## TG 61:4

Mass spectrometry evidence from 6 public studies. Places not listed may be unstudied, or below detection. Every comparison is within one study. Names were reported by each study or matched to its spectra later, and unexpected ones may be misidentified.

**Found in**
• blood plasma (Homo sapiens) | 1 study
• Hep3B cells (Homo sapiens) | 1 study
• sciatic nerve (Mus musculus) | 1 study
• inguinal adipose tissue (Mus musculus) | 1 study
• perigonadal adipose tissue (Mus musculus) | 1 study
• blood plasma (Rattus norvegicus) | 1 study
• supraspinatus muscle (Rattus norvegicus) | 1 study
• blood serum (Rattus norvegicus) | 1 study

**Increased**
• human Hep3B cells expressing wild-type PNPLA3 | oleic acid (24 h) vs basal medium, in wild-type PNPLA3 cells | 1.9x (n=12)
• left supraspinatus muscle of rats | 60 days after rotator cuff tear vs before tear | 17x (n=5)